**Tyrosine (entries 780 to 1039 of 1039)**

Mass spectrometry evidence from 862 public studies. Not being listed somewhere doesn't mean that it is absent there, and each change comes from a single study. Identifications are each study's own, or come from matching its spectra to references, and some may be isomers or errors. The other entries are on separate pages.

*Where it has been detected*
deep chlorophyll maximum (microbial community) [1 study]
lake water column (microbial community) [1 study]
oceanic water column (microbial community) [1 study]
bread (food fermentation metagenome) [1 study]
hot pepper sauce (food fermentation metagenome) [1 study]
salami (food fermentation metagenome) [1 study]
tempeh (food fermentation metagenome) [1 study]
pickled vegetables (food fermentation metagenome) [1 study]
pickled zucchini (food fermentation metagenome) [1 study]
baby food (food metagenome) [1 study]
ramen seasoning (food metagenome) [1 study]
prepared food (food metagenome) [1 study]
cooked cucumber (food metagenome) [1 study]
pork stew (food metagenome) [1 study]
cooked mushrooms (food metagenome) [1 study]
stuffed mushrooms (food metagenome) [1 study]
Spanish rice (food metagenome) [1 study]
tofu (food metagenome) [1 study]
vegetable curry (food metagenome) [1 study]
algae extract (unidentified marine algae) [1 study]
beverage (various beverage source organisms) [1 study]
food (various food source organisms) [1 study]

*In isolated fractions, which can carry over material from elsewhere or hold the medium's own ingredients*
culture medium (Mus musculus) [3 studies]
cultured cells, culture medium (Escherichia coli) [2 studies]
culture medium (Homo sapiens) [2 studies]
skeletal muscle, mitochondrial matrix (Mus musculus) [2 studies]
skeletal muscle, extramitochondrial buffer (Mus musculus) [2 studies]
HL-1 cells, culture medium (Mus musculus) [2 studies]
cultured cells, culture medium (Acinetobacter johnsonii) [1 study]
cultured cells, culture medium (Acinetobacter radioresistens) [1 study]
cultured cells, culture medium (Acutalibacter muris) [1 study]
cultured cells, culture medium (Akkermansia muciniphila) [1 study]
root exudate (Avena barbata) [1 study]
cultured cells, culture medium (Bacteroides caecimuris) [1 study]
cultured cells, culture medium (Bifidobacterium animalis) [1 study]
cultured cells, culture medium (Blautia coccoides) [1 study]
cultured cells, culture medium (Clostridium innocuum) [1 study]
cultured cells, culture medium (Eggerthella lenta) [1 study]
cultured cells, culture medium (Enterocloster clostridioformis) [1 study]
cultured cells, culture medium (Enterococcus faecalis) [1 study]
cultured cells, ethyl acetate extract of culture broth (Escherichia coli) [1 study]
cultured cells, culture medium (Flavonifractor plautii) [1 study]
BeWo cells, culture medium (Homo sapiens) [1 study]
breast milk, fat fraction (Homo sapiens) [1 study]
breast milk, skim fraction (Homo sapiens) [1 study]
endometrial mesenchymal stem cells, culture medium (Homo sapiens) [1 study]
HT-29 cells, culture medium (Homo sapiens) [1 study]
Caco-2 cells, culture medium (Homo sapiens) [1 study]
cardiac fibroblasts, culture medium (Homo sapiens) [1 study]
BT-474 cells, culture medium (Homo sapiens) [1 study]
CAR-T cells, culture medium (Homo sapiens) [1 study]
erythrocyte culture medium, culture medium (Homo sapiens) [1 study]
erythrocyte culture medium, culture medium (Homo sapiens with Babesia divergens) [1 study]
lymphoblastoid cell lines, culture medium (Homo sapiens) [1 study]
neural progenitor cells, culture medium (Homo sapiens) [1 study]
cultured cells, culture medium (Limosilactobacillus reuteri) [1 study]
cultured cells, culture medium (Muribaculum intestinale) [1 study]
skeletal muscle, mitochondria (Mus musculus) [1 study]
C2C12 myotubes, culture medium (Mus musculus) [1 study]
heart interstitial fluid, interstitial fluid (Mus musculus) [1 study]
kidney interstitial fluid, interstitial fluid (Mus musculus) [1 study]
liver interstitial fluid, interstitial fluid (Mus musculus) [1 study]
lung interstitial fluid, interstitial fluid (Mus musculus) [1 study]
mesenchymal stem cells, cytosol (Mus musculus) [1 study]
mesenchymal stem cells, mitochondria (Mus musculus) [1 study]
cultured cells, culture medium (Streptococcus mutans) [1 study]
HEC-1-A cells, culture medium (Streptococcus pyogenes with Homo sapiens) [1 study]
cultured cells, culture medium (Trichormus variabilis) [1 study]
cultured cells, culture medium (Turicimonas muris) [1 study]
cultured cells, culture medium (Veillonella parvula) [1 study]
fermenting apple juice, particulate matter (microbial community with Malus domestica) [1 study]
fermenting apple juice, supernatant (microbial community with Malus domestica) [1 study]
culture medium (microbial community with Mus musculus) [1 study]
surface seawater, particulate matter (microbial community) [1 study]
reactor water, culture medium (microbial community) [1 study]

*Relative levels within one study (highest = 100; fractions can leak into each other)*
Canis lupus familiaris: duodenum 100, ileum 76, colon 17, rectum 11
Canis lupus familiaris: ileum 100, duodenum 67, colon 6, rectum 5

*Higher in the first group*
glucose deprivation (24 h) vs untreated [human BIN-67 ovarian cancer cells]: 2.1x (n=4)
glutamine deprivation (24 h) vs untreated [human BIN-67 ovarian cancer cells]: 6.2x (n=4)
other liver disease (cirrhosis) vs healthy donors [peripheral blood serum of adult humans]: 2.7x (n=9)
LPS priming and ATP stimulation vs untreated [bone marrow-derived macrophages from mice, cultured with L929-conditioned medium]: 1.6x (n=4)
antimicrobials vs untreated control [brain of adult zebrafish]: 2.2x (n=8)
bleomycin (1 week) vs saline [bronchoalveolar lavage fluid of adult male C57BL/6 mice]: 1.9x (n=6)
20 mM dimethylmalonate vs untreated [human BT-474 breast cancer cells]: 2x (n=3)
5 µM rotenone vs untreated (24 h) [human BT-474 breast cancer cells]: 1.6x (n=3)
20 µM rotenone vs untreated (24 h) [human BT-474 breast cancer cells]: 1.9x (n=3)
40 µM rotenone vs untreated (24 h) [human BT-474 breast cancer cells]: 1.6x (n=3)
2 µM rotenone vs untreated (24 h) [human BT-474 breast cancer cells]: 1.5x (n=3)
10 µM Fasnall vs vehicle [human BT-474 breast cancer cells]: 1.6x (n=3)
20 µM Fasnall vs vehicle [human BT-474 breast cancer cells]: 2x (n=3)
40 µM Fasnall vs vehicle [human BT-474 breast cancer cells]: 2.5x (n=3)
5 uM Fasnall vs untreated [human BT-474 breast cancer cells (intracellular metabolites)]: 1.5x (n=3)
40 uM Fasnall vs untreated [human BT-474 breast cancer cells (intracellular metabolites)]: 2.4x (n=3)
DSS colitis (1.5% DSS for 5 days) vs control [cecal contents of C57BL/6 mice]: 9.1x (n=5)
ampicillin vs vehicle, both with mock gavage [cecum tissue of 8-week-old female C57BL/6J mice]: 1.7x (n=5)
nitisinone (4 mg/L, 6 days) vs untreated [cerebrospinal fluid of Hgd-/- BALB/c mice (murine model of alkaptonuria)]: 6.9x (n=7)
LPM virulence-inducing medium (20 h) vs LB rich medium [Salmonella Typhimurium ATCC 14028 cells grown in Luria-Bertani medium]: 2.1x (n=3)
LPM 20 h vs LPM 4 h [Salmonella Typhimurium ATCC 14028 cells grown in Luria-Bertani medium]: 1.9x (n=3)
pSymA and pSymB double deletion vs wild type [intracellular metabolites of Sinorhizobium meliloti Rm2011 cells grown in M9 minimal medium with sucrose]: 1.6x (n=5)
pSymB deletion vs wild type [intracellular metabolites of Sinorhizobium meliloti Rm2011 cells grown in M9 minimal medium with sucrose]: 1.7x (n=5)
salinity 41 vs salinity 32, both at 4 °C [axenic cultures of the sea-ice diatom Nitzschia lecointei]: 1.6x (n=3)
4 °C vs -1 °C, both at salinity 32 [axenic cultures of the sea-ice diatom Nitzschia lecointei]: 6.8x (n=3)
4 °C vs -1 °C, both at salinity 41 [axenic cultures of the sea-ice diatom Nitzschia lecointei]: 14x (n=3)
rapamycin vs DMSO, wild-type [Saccharomyces cerevisiae cells grown in YPAD medium]: 3x (n=4)
rapamycin vs DMSO, gem1 knockout [Saccharomyces cerevisiae cells grown in YPAD medium]: 3.3x (n=4)
histone H3 H113N mutant vs wild type [Saccharomyces cerevisiae cells grown in synthetic complete medium]: 2.1x (n=5)
GSH1 deletion vs wild type [Saccharomyces cerevisiae cells grown in synthetic complete medium]: 6.1x (n=5)
MOPS rich medium vs MOPS minimal medium, growth stages pooled [Escherichia coli BW25113 cells grown in MOPS rich medium vs Escherichia coli BW25113 cells grown in MOPS minimal medium with glucose]: 9.4x (n=12)
2 h methionine removal vs 0 h (methionine-supplemented) [met6 knockout Saccharomyces cerevisiae CEN.PK cells]: 2.9x (n=3)
4 h methionine removal vs 0 h (methionine-supplemented) [met6 knockout Saccharomyces cerevisiae CEN.PK cells]: 8.5x (n=3)
15 h methionine removal vs 0 h (methionine-supplemented) [met6 knockout Saccharomyces cerevisiae CEN.PK cells]: 16x (n=3)
2 h after SAM withdrawal vs 0 h [SAM1 SAM2 double-knockout Saccharomyces cerevisiae cells (CEN.PK)]: 1.9x (n=3)
4 h after SAM withdrawal vs 0 h [SAM1 SAM2 double-knockout Saccharomyces cerevisiae cells (CEN.PK)]: 4.5x (n=3)
6 h after SAM withdrawal vs 0 h [SAM1 SAM2 double-knockout Saccharomyces cerevisiae cells (CEN.PK)]: 5.9x (n=3)
15 h after SAM withdrawal vs 0 h [SAM1 SAM2 double-knockout Saccharomyces cerevisiae cells (CEN.PK)]: 6.8x (n=3)
PolG D256A mutant vs wild-type PolG tumor-derived cell lines [culture medium conditioned by mouse non-small-cell lung cancer tumor-derived cell lines]: 2.1x (n=4)
Escherichia coli colonization vs germ-free [feces of germ-free C57BL/6 mice]: 3.2x (n=3)
clindamycin with placebo (days 26-28) vs baseline [feces of healthy adult domestic shorthair cats]: 2x (n=8)
clindamycin with synbiotic (days 26-28) vs baseline [feces of healthy adult domestic shorthair cats]: 2.2x (n=8)
exclusive enteral nutrition diet vs omnivore diet [stool of healthy adult volunteers]: 2.1x (n=10)
specific pathogen free microbiota vs germ-free [feces of adult male C57BL/6 mice]: 4.4x (n=6)
high temperature vs control temperature, 7 days [flag leaves of bread wheat cultivar Sonalika]: 3.6x (n=6)
mdx vs C57BL10 control, both sedentary [gastrocnemius muscle of adult male mice]: 1.7x (n=5)
ZT18 vs ZT6 in Rev-erb knockout [heart ventricles of 10-week-old male mice]: 1.8x (n=3)
1000 nM methotrexate (24 h) vs vehicle [human K562 cells]: 1.5x (n=10)
240 min vs baseline of perfusion, warm ischemia kidneys [perfusate of isolated pig kidneys perfused normothermically with autologous whole blood]: 6.1x (n=6)
4 h of perfusion vs baseline in control kidneys [red blood cell based perfusate of isolated normothermically perfused pig kidneys]: 44x (n=3)
4 h of perfusion vs baseline in warm ischemia kidneys [red blood cell based perfusate of isolated normothermically perfused pig kidneys]: 15x (n=3)
4 h of perfusion vs baseline in cold ischemia kidneys [red blood cell based perfusate of isolated normothermically perfused pig kidneys]: 25x (n=4)
60 min of perfusion vs baseline, kidneys donated after circulatory death [perfusate of normothermically perfused human kidneys donated after circulatory death and not used for transplantation]: 10x (n=4)
2 h of perfusion vs baseline, kidneys donated after circulatory death [perfusate of normothermically perfused human kidneys donated after circulatory death and not used for transplantation]: 21x (n=4)
4 h of perfusion vs baseline, kidneys donated after circulatory death [perfusate of normothermically perfused human kidneys donated after circulatory death and not used for transplantation]: 36x (n=4)
low-nutrient diet vs standard diet, in control larvae [whole wandering third-instar larvae of Drosophila melanogaster carrying daGAL4 driver only]: 4.6x (n=5)
ndufs2-/- vs wild type [whole 7-day-old zebrafish larvae]: 2.5x (n=3)
green LED (524 nm) vs white fluorescent light, 1 day at 300 µmol/(m2 s) [third leaf of red leaf lettuce (cv. Banchu Red Fire) seedlings grown hydroponically]: 1.7x (n=5)
red LED (680 nm) vs white fluorescent light, 1 day at 300 µmol/(m2 s) [third leaf of red leaf lettuce (cv. Banchu Red Fire) seedlings grown hydroponically]: 1.8x (n=5)
drought for 14 days vs well-watered, wild type [rosette leaves of 3-week-old Arabidopsis thaliana Col-0 (DR5 line) plants]: 17x (n=5)
Cochliobolus heterostrophus inoculation vs mock, both at 28°C [leaves of 14-day-old maize plants]: 3.2x (n=6)
Cochliobolus heterostrophus inoculation vs mock, both after heat stress and return to 28°C [leaves of 14-day-old maize plants]: 4.9x (n=4)
day 1 vs day 7 after birth [liver of C57BL/6 mice]: 2.4x (n=3)
iron dextran infusion vs saline infusion, without irradiation [liver of adult mice]: 2x (n=4)
Ndufs4 knockout vs wild type [liver of male P45-50 mice after overnight fasting]: 1.5x (n=19)
hSPAR overexpression vs empty vector [human MDA-MB-231 breast cancer cells]: 1.6x (n=3)
hSPAR-C overexpression vs empty vector [human MDA-MB-231 breast cancer cells]: 1.8x (n=3)
homocysteine medium (24 h) vs methionine medium [human MDA-MB-468 breast cancer cells]: 2x (n=4)
homocysteine medium (48 h) vs methionine medium [human MDA-MB-468 breast cancer cells]: 2.2x (n=4)
SHIN1 (1.25 uM) vs vehicle, both in 2000 nM folic acid [mouse erythroleukemia (MEL) cells]: 1.7x (n=3)
melanized pupae vs red-eye pupae [whole pupae of the alfalfa leafcutting bee Megachile rotundata]: 2x (n=20)
8 Gy irradiation vs not irradiated, after iron dextran infusion [red blood cells of mice]: 1.7x (n=5)
10 Gy irradiation vs not irradiated, after iron dextran infusion [red blood cells of mice]: 1.5x (n=5)
germinated 24 h (30 °C, 6 h light, 110% water) vs soaked 5 h [seeds of cowpea (Vigna unguiculata)]: 2.7x (n=3)
35 °C vs 25 °C germination, both dark and 80% water [seeds of cowpea (Vigna unguiculata)]: 1.8x (n=3)
early imbibition at 25°C (12 h) vs dry seeds [seeds of Lens culinaris cv. Anicia]: 4x (n=3)
late (24 h) vs early (12 h) imbibition at 25°C [seeds of Lens culinaris cv. Anicia]: 3.3x (n=3)
early imbibition at 30°C (8 h) vs dry seeds [seeds of Lens culinaris cv. Anicia]: 5x (n=3)
late (24 h) vs early (8 h) imbibition at 30°C [seeds of Lens culinaris cv. Anicia]: 2.4x (n=3)
Ky-2 vs untreated, no NaCl [whole seedlings of Arabidopsis thaliana Col-0 grown in liquid culture]: 2.2x (n=3)
acc1-5 mutant vs wild type [12-day-old Arabidopsis thaliana Col-0 seedlings]: 3.2x (n=7)
muscle insulin receptor and IGF-1 receptor double knockout vs control [skeletal muscle of mice]: 1.6x (n=6)
5-FU vs untreated, in tumor-bearing mice [skeletal muscle of BALB/c mice]: 1.7x (n=6)
ZT22 vs ZT10 in wild type [quadriceps muscle of 8-month-old male mice]: 2.4x (n=3)
9 Gy irradiation vs not irradiated, both iron-infused [spleen of mice]: 1.7x (n=5)
10 Gy irradiation vs not irradiated, both iron-infused [spleen of mice]: 1.6x (n=5)
11 Gy irradiation vs not irradiated, both iron-infused [spleen of mice]: 1.7x (n=5)
96 h incubation with 13C7,15N-homarine vs T0 with 13C7,15N-homarine [particulate microbial community from surface seawater at an equatorial North Pacific station near 2.6°N]: 3.7x (n=3)
22 h cold ischemia vs no ischemia, urine from second hour of perfusion [urine from isolated normothermically perfused pig kidneys]: 3.3x (n=6)
cholelithiasis with Liver-Gallbladder Damp-Heat syndrome vs healthy [urine of adults with cholelithiasis vs urine of adults]: 1.7x (n=28)
human IMPDH2 S160del overexpression vs uninjected [whole stage 41 Xenopus tropicalis tadpoles]: 1.8x (n=5)

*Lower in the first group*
MDI differentiation day 8 vs undifferentiated [mouse 3T3-L1 cells]: 1.8x (n=3)
Idh3b siRNA vs control siRNA, day 7 of differentiation [mouse 3T3-L1 cells]: 2.4x (n=3)
aged vs young [blood plasma of C57BL/6 mice]: 1.8x (n=5)
CT26 tumor-bearing vs non-tumor-bearing [blood plasma of BALB/c mice]: 1.9x (n=6)
immediately after sprint-interval exercise vs before exercise [blood plasma of untrained adult men in the sprint-interval exercise arm]: 1.6x (n=10)
colchicine vs saline in high-fat diet obese mice [serum of mice]: 1.5x (n=5)
4 days after weaning vs at weaning, in calm male calves [serum of Brahman calves]: 1.8x (n=5)
4 days after weaning vs at weaning, in temperamental female calves [serum of Brahman calves]: 1.8x (n=5)
16 h fast vs fed, wild type [serum of 15-month-old male mice]: 2.1x (n=6)
4 h fast vs fed, wild type [serum of 15-month-old male mice]: 2.2x (n=6)
16 h fast vs fed, SIRT1 overexpression [serum of 15-month-old male mice]: 2.2x (n=7)
4 h fast vs fed, SIRT1 overexpression [serum of 15-month-old male mice]: 2.8x (n=7); this study has 2 more such comparisons
TgLC vs TgL mice after tamoxifen, both fed [serum of adult mice]: 1.9x (n=4)
fasted vs fed in TgL mice after tamoxifen [serum of adult mice]: 1.7x (n=4)
heat-killed vs live E. coli (6 h), wild type [bone marrow-derived macrophages differentiated in culture from mice]: 1.7x (n=7)
β-glucan training then LPS restimulation vs naive [bone marrow-derived macrophages from C57BL/6 mice, differentiated in culture with M-CSF]: 1.5x (n=8)
HIP human amylin transgenic vs wild type [brain of 1-year-old rats]: 2.5x (n=10)
workers aged 1 day vs newly emerged workers [brains of honeybee workers]: 1.9x (n=15)
workers aged 3 days vs newly emerged workers [brains of honeybee workers]: 2.9x (n=15)
workers aged 5 days vs newly emerged workers [brains of honeybee workers]: 4x (n=15)
nurses aged 7-10 days vs newly emerged workers [brains of honeybee workers]: 5.8x (n=15); this study has 2 more such comparisons
tamoxifen (24 h, FOXO1-ER activation) vs vehicle [C2C12 myoblasts expressing FOXO1-estrogen receptor fusion protein]: 1.6x (n=3)
Th17 conditions vs no added cytokines, wild type [in vitro differentiated CD4+ T cells from wild-type C57BL/6 mice]: 2.1x (n=3)
metronidazole vs placebo, both on high-fat diet [cecal contents of 129S1/SvImJ mice]: 2.8x (n=4)
metronidazole vs placebo, both on high-fat diet [cecal contents of C57BL/6J mice]: 3.1x (n=4)
vancomycin vs placebo, both on high-fat diet [cecal contents of C57BL/6J mice]: 2.9x (n=4)
Citrobacter portucalensis mono-colonization vs germ-free [cecal contents of adult male Swiss Webster mice]: 2.2x (n=8)
simplified microbiota colonization vs germ-free [cecum content of 12-week-old mice]: 2.6x (n=8)
SPF microbiota colonization vs germ-free [cecum content of 12-week-old mice]: 4.1x (n=7)
amoxicillin vs vehicle [luminal contents of the cecum of C57BL/6 mice]: 2.5x (n=6)
fiber-rich vs fiber-free diet, both germ-free [cecal contents of germ-free BALB/c mice]: 1.6x (n=4)
fiber-rich vs fiber-free diet, both colonized with 14SM [cecal contents of BALB/c mice colonized with a 14-member synthetic human gut microbiota]: 9.6x (n=4)
14SM colonization vs germ-free, both on fiber-rich diet [cecal contents of BALB/c mice colonized with a 14-member synthetic human gut microbiota vs cecal contents of germ-free BALB/c mice]: 5.1x (n=4)
24 h fasting vs fed, in wild-type mice [cerebral cortex of 6-9 week old mice]: 1.8x (n=10)
24 h fasting vs fed, in neuron-specific Depdc5 knockout mice [cerebral cortex of 6-9 week old mice]: 2.4x (n=10)
CNS leukemia vs healthy control [cerebrospinal fluid of adult NOD-SCID mice]: 2.6x (n=4)
start of consolidation II vs diagnosis before treatment [cerebrospinal fluid of pediatric acute lymphoblastic leukemia patients]: 2x (n=57)
amoxicillin vs vehicle [luminal contents of the colon of C57BL/6 mice]: 2.1x (n=5)
atovaquone vs DMSO [trophozoite-stage Plasmodium falciparum 3D7 parasites in cultured human red blood cells]: 1.5x (n=4)
concanamycin A vs DMSO, wild-type [Saccharomyces cerevisiae cells grown in YPAD medium]: 1.6x (n=4)
high-dose P-SSP7 infection vs no virus, 48 h [non-axenic Prochlorococcus MED4 cultures with associated heterotrophic bacteria]: 1.8x (n=3)
medium after 48 h of activated T cell culture vs blank medium at 48 h [culture medium conditioned by activated mouse OT-I CD8+ T cells vs cell culture medium without cells, incubated for 48 h]: 2.2x (n=3)
streptozotocin-induced type 1 diabetes vs vehicle [dorsal vagal complex of microwave-fixed adult mice]: 1.8x (n=8)
Bacteroides acidifaciens colonization vs germ-free [feces of germ-free C57BL/6 mice]: 2.9x (n=4)
clindamycin with placebo (end of 21-day treatment) vs baseline [feces of healthy adult domestic shorthair research cats]: 4.7x (n=4)
clindamycin with synbiotic (end of 21-day treatment) vs baseline [feces of healthy adult domestic shorthair research cats]: 3.2x (n=7)
Clostridium sporogenes mono-colonization vs germ-free [feces of adult male Swiss Webster mice]: 1.6x (n=4)
Citrobacter portucalensis mono-colonization vs germ-free [feces of adult male Swiss Webster mice]: 2.5x (n=8)
high-cellulose purified diet vs low-fiber purified diet, both with anti-PD-1 [feces of female C57BL/6J mice bearing subcutaneous tumors]: 2.3x (n=6)
high-cellulose purified diet with 8% inulin vs low-fiber purified diet, both with anti-PD-1 [feces of female C57BL/6J mice bearing subcutaneous tumors]: 2.7x (n=6)
day 3 workers vs newly emerged workers (day 0) [guts (crop removed) of Apis mellifera worker honeybees]: 1.8x (n=15)
day 5 workers vs newly emerged workers (day 0) [guts (crop removed) of Apis mellifera worker honeybees]: 3x (n=15)
nurse workers (days 7-10) vs newly emerged workers (day 0) [guts (crop removed) of Apis mellifera worker honeybees]: 2.4x (n=15)
MGB32 (24 h) vs untreated [human HCT-116 colorectal cancer cells]: 1.8x (n=4)
glial Ak1 knockdown vs control [heads of adult Drosophila melanogaster]: 5.1x (n=3)
human amylin transgenic (HIP) vs wild type [heart tissue of 1-year-old rats]: 2.1x (n=8)
streptozotocin-induced type 1 diabetes vs vehicle [hippocampus of microwave-fixed adult mice]: 1.6x (n=8)
SNAT2 knockout (no doxycycline) vs SNAT2 re-expressed (doxycycline) [mouse HY15549 iSNAT2 KPC pancreatic cancer cells (endogenous Slc38a2 deleted, dox-inducible human SLC38A2)]: 2.2x (n=5)
Dars2 knockout vs control, both Dars2 fl/fl mice given tamoxifen [intestinal epithelial cells from the proximal small intestine of adult Dars2 fl/fl mice]: 1.8x (n=8)
22 h cold ischemia vs no ischemia, after 240 min of perfusion [perfusate of isolated pig kidneys perfused normothermically with autologous whole blood]: 1.6x (n=6)
60 min warm ischemia vs no ischemia, after 240 min of perfusion [perfusate of isolated pig kidneys perfused normothermically with autologous whole blood]: 2.5x (n=6)
60 min warm ischemia vs no ischemia, after 60 min of perfusion [perfusate of isolated pig kidneys perfused normothermically with autologous whole blood]: 2.1x (n=6)
warm ischemia vs control kidneys, at 4 h of perfusion [red blood cell based perfusate of isolated normothermically perfused pig kidneys]: 2.5x (n=3)
cold ischemia vs control kidneys, at 4 h of perfusion [red blood cell based perfusate of isolated normothermically perfused pig kidneys]: 1.6x (n=3)
warm ischemia vs control kidneys, at 1 h of perfusion [red blood cell based perfusate of isolated normothermically perfused pig kidneys]: 2.4x (n=3)
2.0% PEG6000 vs no PEG6000 in wild type [leaves of in vitro cultured hybrid aspen T89 shoots]: 3.9x (n=5)
2.0% PEG6000 vs no PEG6000 in AtGolS2 line 5 [leaves of in vitro cultured hybrid aspen T89 shoots]: 2.4x (n=5)
2.0% PEG6000 vs no PEG6000 in AtGolS2 line 14 [leaves of in vitro cultured hybrid aspen T89 shoots]: 2.4x (n=5)
continuous isoflurane anesthesia vs cervical dislocation [liver of adult male C57BL/6J mice]: 1.5x (n=8)
ketamine anesthesia vs cervical dislocation [liver of adult male C57BL/6J mice]: 1.6x (n=8)
pentobarbital anesthesia vs cervical dislocation [liver of adult male C57BL/6J mice]: 2.1x (n=8)
day 21 vs day 7 after birth [liver of C57BL/6 mice]: 2.3x (n=5)
day 28 vs day 7 after birth [liver of C57BL/6 mice]: 2.3x (n=5)
day 56 vs day 7 after birth [liver of C57BL/6 mice]: 3x (n=5)
intermittent fasting vs ad libitum feeding, in wild-type mice [liver of adult mice]: 1.6x (n=4)
Fasnall (6 h) vs control [liver of adult female NSG mice]: 1.7x (n=3)
TNFα + IL1β vs vehicle, 48 h, attached [human MDA-MB-453 breast cancer cells cultured with 13C11-tryptophan]: 1.6x (n=3)
Leishmania donovani infection (36 h) vs uninfected [human monocyte-derived macrophages differentiated with M-CSF]: 1.8x (n=5)
pollination vs no pollination at 2 days after anthesis, wild type [ovaries of Micro-Tom tomato plants]: 2.2x (n=6)
procera mutant vs wild type, 2 days after anthesis, no pollination [ovaries of Micro-Tom tomato plants]: 1.8x (n=6)
high vs low oxygen pressure, both with 160 mg/L CTAB plus 3 g/L ammonium [filtered water from membrane biofilm reactors degrading CTAB, composite and polypropylene membranes pooled]: 2.3x (n=6)
streptozotocin-induced diabetes (12 weeks) vs vehicle control [retina of C57BL/6 mice]: 2.5x (n=5)
SC144 vs vehicle, both in monocrotaline rats [right ventricular free wall of adult male rats]: 1.5x (n=10)
rotenone and malonate added to 9 uM palmitate vs 9 uM palmitate alone, both at 20 min [extramitochondrial buffer of isolated skeletal muscle mitochondria from C57BL/6J mice]: 1.9x (n=5)
CT26 tumor-bearing vs non-tumor-bearing [skeletal muscle of BALB/c mice]: 2.3x (n=6)
grass-fed (pasture-finished) vs grain-fed [longissimus dorsi muscle (ribeye) of Black Angus cattle]: 1.7x (n=8)
fasting for 4 hours vs fed ad libitum [whole Caenorhabditis elegans worms]: 2.1x (n=3)
tyrosine-depleted vs complete holidic medium, both with 40% total amino acids [whole bodies of adult female Canton-S Drosophila melanogaster]: 4.6x (n=6)

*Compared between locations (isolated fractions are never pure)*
colon vs ileum [intestinal contents of healthy adult dogs]: 4.4x lower (n=6)
kidney vs heart interstitial fluid [Mus musculus interstitial fluid]: 1.9x higher (n=8)
sea-ice meltwater vs seawater [particulate matter from sea-ice meltwater near Palmer Station, western Antarctic Peninsula vs particulate matter from surface seawater near Palmer Station, western Antarctic Peninsula]: 7.5x lower (n=3)
175 m vs deep chlorophyll maximum [suspended particulate matter from the North Pacific Subtropical Gyre collected on 0.2 um filters]: 2.3x lower (n=33)